**Daphnia magna APZ42_020058, Cral/trio domain-containing protein**

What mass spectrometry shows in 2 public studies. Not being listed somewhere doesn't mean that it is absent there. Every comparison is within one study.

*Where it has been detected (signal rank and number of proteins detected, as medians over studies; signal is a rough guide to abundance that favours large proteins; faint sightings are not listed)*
- gut	#420 of 5000 (1 study)
- whole body	#1300 of 4400 (1 study)
- whole organism	#1200 of 2300 (1 study)